Proteome of human hormone receptor-positive breast cancer xenograft tumours grown in mice (rows 1–262 of 6288)

Hormone receptor-positive human breast cancer cells were grown as tumours in mice. The tumours were collected from animals given endocrine therapy such as tamoxifen, periodic fasting, both, or neither, and this page pools all of them. Fasting is thought to strengthen anti-oestrogen therapy partly by raising glucocorticoid and progesterone receptor signalling in the tumour cells.

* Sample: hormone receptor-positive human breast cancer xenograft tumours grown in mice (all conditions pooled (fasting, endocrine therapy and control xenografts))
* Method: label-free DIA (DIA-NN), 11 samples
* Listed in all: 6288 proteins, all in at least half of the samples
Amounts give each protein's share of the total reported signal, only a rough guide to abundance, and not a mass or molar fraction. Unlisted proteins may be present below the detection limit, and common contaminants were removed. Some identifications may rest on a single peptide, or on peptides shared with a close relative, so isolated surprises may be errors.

Histone H2AX (H2AX/H2AC21): 5%; Histone H2B type 1-D (H2BC5/H2BC18/H2BC14): 4.4%; Histone H4 (H4C1): 4.2%; Actin, cytoplasmic 1 (ACTB/ACTG1/ACTG2/…): 3.3%; Histone H3.3 (H3-3A/H3-7): 2.9%; Keratin, type II cytoskeletal 8 (KRT8): 2.4%; Keratin, type I cytoskeletal 18 (KRT18): 1.6%; Macrophage migration inhibitory factor (MIF): 1.2%; Ubiquitin-ribosomal protein eS31 fusion protein (RPS27A/UBA52): 1%; Nucleoside diphosphate kinase A (NME1/NME2): 0.99%; Histone H1.4 (H1-4/H1-3/H1-2): 0.9%; Keratin, type I cytoskeletal 19 (KRT19): 0.88%; Pyruvate kinase PKM (PKM): 0.84%; Glyceraldehyde-3-phosphate dehydrogenase (GAPDH): 0.78%; Peptidyl-prolyl cis-trans isomerase A (PPIA): 0.75%; Collagen alpha-2(I) chain (COL1A2): 0.72%; Elongation factor 1-alpha 2 (EEF1A2): 0.62%; Heat shock protein beta-1 (HSPB1): 0.57%; Alpha-enolase (ENO1): 0.54%; 14-3-3 protein theta (YWHAQ/YWHAB/SFN/…): 0.53%; 14-3-3 protein zeta/delta (YWHAZ): 0.52%; Tubulin beta-4A chain (TUBB4A/TUBB4B): 0.48%; Tubulin alpha-4A chain (TUBA4A/TUBA3E/TUBA1C/…): 0.43%.
L-lactate dehydrogenase A chain (LDHA): 0.43%; Triosephosphate isomerase (TPI1): 0.42%; Protein S100-A11 (S100A11): 0.41%; Desmoplakin (DSP): 0.41%; ADP/ATP translocase 2 (SLC25A5/SLC25A4/SLC25A6): 0.4%; Histone H1.5 (H1-5): 0.39%; Peroxiredoxin-1 (PRDX1/PRDX4): 0.37%; GTP-binding nuclear protein Ran (RAN): 0.37%; Putative nucleoside diphosphate kinase (NME2P1/NME1/NME2): 0.37%; Peroxiredoxin-2 (PRDX2/PRDX1): 0.36%; Heat shock cognate 71 kDa protein (HSPA8/HSPA6/HSPA2): 0.35%; Fructose-bisphosphate aldolase A (ALDOA): 0.35%; Anterior gradient protein 2 homolog (AGR2/AGR3): 0.35%; Heat shock protein HSP 90-beta (HSP90AB1): 0.34%; Phosphoglycerate kinase 1 (PGK1): 0.33%; Heat shock protein HSP 90-alpha (HSP90AA1): 0.33%; Tubulin alpha-3E chain (TUBA3E/TUBA1C): 0.31%; 14-3-3 protein sigma (SFN): 0.29%; Annexin A2 (ANXA2): 0.29%; Large ribosomal subunit protein uL18 (RPL5): 0.27%; Cofilin-1 (CFL1/CFL2): 0.27%; Profilin-1 (PFN1): 0.26%; Collagen alpha-1(I) chain (COL1A1): 0.26%.
Nucleophosmin (NPM1): 0.25%; Histone H2A type 2-B (H2AC21): 0.24%; Hemoglobin subunit beta (HBB): 0.22%; Splicing factor, proline- and glutamine-rich (SFPQ/NONO): 0.22%; Peptidyl-prolyl cis-trans isomerase B (PPIB): 0.22%; RNA-binding motif protein, X chromosome (RBMX): 0.2%; Protein disulfide-isomerase (P4HB): 0.19%; Myosin light chain 6B (MYL6B/MYL6): 0.19%; Prelamin-A/C (LMNA): 0.19%; Core histone macro-H2A.1 (MACROH2A1/MACROH2A2): 0.19%; Protein S100-A6 (S100A6): 0.19%; Heterogeneous nuclear ribonucleoproteins A2/B1 (HNRNPA2B1): 0.19%; Heterogeneous nuclear ribonucleoprotein A1 (HNRNPA1): 0.19%; Serine/arginine-rich splicing factor 3 (SRSF3): 0.19%; Heat shock 70 kDa protein 6 (HSPA6): 0.19%; ATP-binding cassette sub-family B member 6 (ABCB6): 0.19%; Collagen alpha-1(XII) chain (COL12A1): 0.18%; Endoplasmic reticulum chaperone BiP (HSPA5): 0.18%; Heterogeneous nuclear ribonucleoprotein U (HNRNPU): 0.18%; Vimentin (VIM): 0.18%; Endoplasmin (HSP90B1): 0.18%; ATP synthase F(1) complex subunit beta, mitochondrial (ATP5F1B): 0.17%; Elongation factor 2 (EEF2): 0.17%.
Malate dehydrogenase, mitochondrial (MDH2): 0.17%; Tropomyosin alpha-3 chain (TPM3/TPM2/TPM1/…): 0.17%; Heterogeneous nuclear ribonucleoproteins C1/C2 (HNRNPC): 0.17%; Glucose-6-phosphate isomerase (GPI): 0.17%; Small ribosomal subunit protein uS3 (RPS3): 0.16%; Cathepsin D (CTSD): 0.15%; Heterogeneous nuclear ribonucleoprotein K (HNRNPK): 0.15%; Protein disulfide-isomerase A3 (PDIA3): 0.15%; Histone H1.0 (H1-0): 0.15%; Transcription intermediary factor 1-beta (TRIM28): 0.14%; Plectin (PLEC): 0.14%; Nucleolin (NCL): 0.14%; Heterogeneous nuclear ribonucleoprotein M (HNRNPM): 0.14%; Tubulin beta chain (TUBB/TUBB4B/TUBB2A/…): 0.14%; ATP synthase F(1) complex subunit alpha, mitochondrial (ATP5F1A): 0.14%; Transketolase (TKT): 0.14%; Stress-70 protein, mitochondrial (HSPA9): 0.14%; Serine/arginine-rich splicing factor 4 (SRSF4/SRSF5/SRSF6): 0.14%; Small ribosomal subunit protein uS2 (RPSA): 0.13%; Small ribosomal subunit protein uS12 (RPS23): 0.13%; Fatty acid synthase (FASN): 0.13%; High mobility group protein B1 (HMGB1): 0.13%; Small ribosomal subunit protein eS26 (RPS26/RPS26P11): 0.13%.
Small ribosomal subunit protein eS6 (RPS6): 0.13%; Histone H2A.Z (H2AZ1/H2AZ2): 0.12%; Large ribosomal subunit protein uL11 (RPL12): 0.12%; Heterogeneous nuclear ribonucleoprotein D0 (HNRNPD): 0.12%; Heterogeneous nuclear ribonucleoprotein A3 (HNRNPA3): 0.12%; Thrombospondin-1 (THBS1): 0.12%; Myosin light polypeptide 6 (MYL6): 0.12%; Large ribosomal subunit protein eL31 (RPL31): 0.12%; Small ribosomal subunit protein eS8 (RPS8): 0.12%; Phosphatidylethanolamine-binding protein 1 (PEBP1): 0.12%; 60 kDa heat shock protein, mitochondrial (HSPD1): 0.12%; Actin, gamma-enteric smooth muscle (ACTG2/ACTA1): 0.12%; Small ribosomal subunit protein eS25 (RPS25): 0.12%; Ubiquitin-like protein ISG15 (ISG15): 0.12%; UDP-glucose 6-dehydrogenase (UGDH): 0.11%; Solute carrier family 25 member 3 (SLC25A3): 0.11%; Small ribosomal subunit protein eS4, X isoform (RPS4X): 0.11%; Acidic leucine-rich nuclear phosphoprotein 32 family member A (ANP32A): 0.11%; Large ribosomal subunit protein eL6 (RPL6): 0.11%; Gelsolin (GSN): 0.11%; Protein SET (SET): 0.11%; Large ribosomal subunit protein eL30 (RPL30): 0.11%; Large ribosomal subunit protein eL13 (RPL13): 0.11%.
Glucose-6-phosphate 1-dehydrogenase (G6PD): 0.11%; Galectin-3 (LGALS3): 0.1%; Heterogeneous nuclear ribonucleoprotein D-like (HNRNPDL/HNRNPAB): 0.1%; 10 kDa heat shock protein, mitochondrial (HSPE1): 0.1%; Proteasome activator complex subunit 1 (PSME1): 0.1%; Poly(rC)-binding protein 1 (PCBP1): 0.1%; Small ribosomal subunit protein uS4 (RPS9): 0.1%; Small ribosomal subunit protein eS1 (RPS3A): 0.1%; Large ribosomal subunit protein eL8 (RPL7A): 0.1%; ADP-ribosylation factor 3 (ARF3/ARF1): 0.1%; Filamin-A (FLNA): 0.1%; Tubulin beta-4B chain (TUBB4B): 0.1%; Small ribosomal subunit protein uS5 (RPS2): 0.1%; Proliferation-associated protein 2G4 (PA2G4): 0.099%; Na(+)/H(+) exchange regulatory cofactor NHE-RF1 (NHERF1): 0.099%; Collagen alpha-1(VI) chain (COL6A1): 0.099%; Elongation factor 1-delta (EEF1D): 0.098%; START domain-containing protein 10 (STARD10): 0.098%; 14-3-3 protein beta/alpha (YWHAB/YWHAG): 0.098%; Small ribosomal subunit protein uS15 (RPS13): 0.098%; Poly(rC)-binding protein 3 (PCBP3/PCBP1/PCBP2): 0.097%; Small ribosomal subunit protein uS17 (RPS11): 0.096%; Collagen alpha-2(VI) chain (COL6A2): 0.096%.
Collagen alpha-3(VI) chain (COL6A3): 0.096%; Histone H1.3 (H1-3): 0.095%; Large ribosomal subunit protein eL15 (RPL15): 0.094%; Proteasome subunit alpha type-1 (PSMA1): 0.093%; Transgelin-2 (TAGLN2): 0.093%; Large ribosomal subunit protein uL13 (RPL13A): 0.091%; Small nuclear ribonucleoprotein G (SNRPG): 0.091%; Rho-related GTP-binding protein RhoC (RHOC/RHOA): 0.091%; Lamin-B1 (LMNB1): 0.09%; Alpha-actinin-4 (ACTN4/ACTN1): 0.09%; Large ribosomal subunit protein eL29 (RPL29): 0.09%; Large ribosomal subunit protein uL5 (RPL11): 0.088%; Prohibitin 1 (PHB1): 0.088%; Large ribosomal subunit protein eL33 (RPL35A): 0.087%; Serine/arginine-rich splicing factor 2 (SRSF2/SRSF8): 0.087%; Histone H2A type 1-B/E (H2AC4/H2AC25/H2AC6): 0.087%; Polyadenylate-binding protein 1 (PABPC1/PABPC3): 0.086%; Large ribosomal subunit protein uL3 (RPL3): 0.086%; Eukaryotic translation initiation factor 6 (EIF6): 0.085%; Large ribosomal subunit protein uL16 (RPL10): 0.084%; Adenosine 5'-monophosphoramidase HINT1 (HINT1): 0.084%; Clathrin heavy chain 1 (CLTC): 0.084%; Large ribosomal subunit protein uL2 (RPL8): 0.083%.
Phosphoglycerate mutase 1 (PGAM1): 0.083%; Thymosin beta-4 (TMSB4X): 0.083%; Malate dehydrogenase, cytoplasmic (MDH1): 0.082%; Phosphoglycerate mutase 2 (PGAM2/PGAM1): 0.082%; Vesicular integral-membrane protein VIP36 (LMAN2): 0.081%; Eukaryotic translation initiation factor 5A-1 (EIF5A): 0.081%; Flavin reductase (NADPH) (BLVRB): 0.081%; Heat shock 70 kDa protein 1A (HSPA1A/HSPA1B): 0.081%; Large ribosomal subunit protein eL18 (RPL18): 0.081%; Large ribosomal subunit protein uL23 (RPL23A): 0.08%; NAD(P)H dehydrogenase [quinone] 1 (NQO1): 0.079%; Small ribosomal subunit protein uS11 (RPS14): 0.079%; Heterogeneous nuclear ribonucleoprotein R (HNRNPR/SYNCRIP): 0.079%; Large ribosomal subunit protein eL34 (RPL34): 0.079%; Fibronectin (FN1): 0.078%; Small ribosomal subunit protein uS13 (RPS18): 0.078%; Large ribosomal subunit protein uL4 (RPL4): 0.077%; Large ribosomal subunit protein uL15 (RPL27A): 0.076%; Hepatoma-derived growth factor (HDGF): 0.076%; 14-3-3 protein gamma (YWHAG): 0.076%; FAS-associated factor 2 (FAF2): 0.076%; Chromodomain-helicase-DNA-binding protein 4 (CHD4): 0.076%; Guanine nucleotide-binding protein subunit alpha-12 (GNA12/GNA13): 0.075%.
14-3-3 protein epsilon (YWHAE): 0.075%; Neuroblast differentiation-associated protein AHNAK (AHNAK): 0.074%; Stress-induced-phosphoprotein 1 (STIP1): 0.074%; Large ribosomal subunit protein uL1 (RPL10A): 0.074%; Neutral alpha-glucosidase AB (GANAB): 0.073%; Tropomyosin alpha-4 chain (TPM4): 0.073%; Transaldolase (TALDO1): 0.072%; Tropomyosin alpha-1 chain (TPM1): 0.072%; Proliferating cell nuclear antigen (PCNA): 0.072%; Small nuclear ribonucleoprotein Sm D3 (SNRPD3): 0.072%; Calnexin (CANX): 0.071%; Filamin-B (FLNB): 0.071%; Fibrinogen beta chain (FGB): 0.07%; KH domain-containing, RNA-binding, signal transduction-associated protein 1 (KHDRBS1): 0.07%; Eukaryotic initiation factor 4A-III (EIF4A3/EIF4A1/EIF4A2): 0.07%; Protein disulfide-isomerase A6 (PDIA6): 0.069%; Interleukin enhancer-binding factor 3 (ILF3): 0.069%; Small nuclear ribonucleoprotein-associated proteins B and B' (SNRPB): 0.069%; Ras-related C3 botulinum toxin substrate 2 (RAC2/RAC3/RAC1): 0.069%; Ras-related protein Rab-13 (RAB13/RAB8A/RAB10/…): 0.069%; DNA polymerase delta catalytic subunit (POLD1): 0.069%; ATP-dependent RNA helicase DDX39A (DDX39A/DDX39B): 0.068%; Eukaryotic initiation factor 4A-I (EIF4A1/EIF4A2): 0.068%.
Acyl-coenzyme A thioesterase 1 (ACOT1): 0.068%; Small ribosomal subunit protein eS19 (RPS19): 0.068%; Tubulin-specific chaperone A (TBCA): 0.067%; Single-stranded DNA-binding protein, mitochondrial (SSBP1): 0.067%; T-complex protein 1 subunit theta (CCT8): 0.067%; WD repeat-containing protein 81 (WDR81): 0.066%; Calmodulin-1 (CALM1/CALM2/CALM3): 0.066%; Large ribosomal subunit protein uL30 (RPL7): 0.066%; Heterogeneous nuclear ribonucleoprotein L (HNRNPL): 0.066%; Elongation factor 1-alpha 1 (EEF1A1/EEF1A1P5): 0.066%; Periostin (POSTN): 0.065%; Peroxiredoxin-6 (PRDX6): 0.065%; Thioredoxin-dependent peroxide reductase, mitochondrial (PRDX3): 0.065%; Electron transfer flavoprotein subunit beta (ETFB): 0.065%; Large ribosomal subunit protein uL29 (RPL35): 0.064%; Non-selective voltage-gated ion channel VDAC2 (VDAC2): 0.064%; Cellular retinoic acid-binding protein 2 (CRABP2): 0.063%; Histone H2A type 1 (H2AC11/H2AC7/H2AC20/…): 0.062%; Ras-related protein Rab-11B (RAB11B): 0.062%; Parathymosin (PTMS): 0.062%; Cytochrome c oxidase subunit 5B, mitochondrial (COX5B): 0.061%; Histone H3-7 (H3-7): 0.061%; Nascent polypeptide-associated complex subunit alpha, muscle-specific form (NACA): 0.061%.
Importin subunit beta-1 (KPNB1): 0.061%; Tubulin alpha chain-like 3 (TUBAL3/TUBA4A/TUBA1C/…): 0.061%; Serine/arginine-rich splicing factor 1 (SRSF1): 0.061%; Large ribosomal subunit protein uL24 (RPL26/RPL26L1): 0.061%; 6-phosphogluconate dehydrogenase, decarboxylating (PGD): 0.061%; Rab GDP dissociation inhibitor alpha (GDI1/GDI2): 0.06%; Isocitrate dehydrogenase [NADP], mitochondrial (IDH2): 0.06%; Serine hydroxymethyltransferase, mitochondrial (SHMT2): 0.06%; Annexin A5 (ANXA5): 0.06%; C-1-tetrahydrofolate synthase, cytoplasmic (MTHFD1): 0.06%; Non-selective voltage-gated ion channel VDAC1 (VDAC1): 0.06%; Ubiquitin-like modifier-activating enzyme 1 (UBA1): 0.059%; Chloride intracellular channel protein 1 (CLIC1): 0.059%; Trafficking protein particle complex subunit 3 (TRAPPC3): 0.059%; Hexokinase-1 (HK1/HK2/HKDC1): 0.059%; Large ribosomal subunit protein uL10 (RPLP0): 0.059%; Stathmin-2 (STMN2): 0.059%; Trifunctional enzyme subunit beta, mitochondrial (HADHB): 0.059%; Bcl-2-associated transcription factor 1 (BCLAF1): 0.058%; Small ribosomal subunit protein uS8 (RPS15A): 0.058%; Large ribosomal subunit protein eL27 (RPL27): 0.058%; Vesicle-trafficking protein SEC22b (SEC22B): 0.058%; ABC-type oligopeptide transporter ABCB9 (ABCB9): 0.058%.
Prostaglandin E synthase 3 (PTGES3): 0.058%; ATP-dependent RNA helicase DDX3X (DDX3X/DDX5/DDX17): 0.058%; Proteasome subunit alpha type-6 (PSMA6): 0.058%; Small ribosomal subunit protein uS9 (RPS16): 0.058%; Histone H2B type 1-J (H2BC11/H2BC26): 0.057%; Small ubiquitin-related modifier 3 (SUMO3/SUMO2): 0.057%; Myosin regulatory light chain 12B (MYL12B/MYL12A): 0.056%; Small ribosomal subunit protein uS10 (RPS20): 0.055%; Small ribosomal subunit protein eS7 (RPS7): 0.055%.

Keratins 8, 18 and 19 and the secretory protein AGR2 rank high, which fits a luminal epithelial tumour, alongside histones, glycolytic enzymes and chaperones. Proteins were matched only against human sequences, so host mouse stroma and blood can appear under their human counterparts. Type I collagen, for example, most likely comes from the mouse stroma and not from the tumour cells.